== Gallus gallus KCMF1, E3 ubiquitin-protein ligase KCMF1 [F1NKH2] ==

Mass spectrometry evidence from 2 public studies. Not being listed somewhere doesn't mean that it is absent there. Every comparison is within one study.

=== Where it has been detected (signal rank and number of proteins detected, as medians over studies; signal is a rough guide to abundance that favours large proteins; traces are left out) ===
• midbrain	no. 3200 of 5800 (1 study)
• chondrogenic micromass culture	no. 4100 of 5900 (1 study)

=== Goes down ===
• day 6 vs day 1 of chondrogenic culture, in chondrogenic micromass cultures from chicken embryonic limb bud chondroprogenitor cells: quantified only in Day 1 (n=3)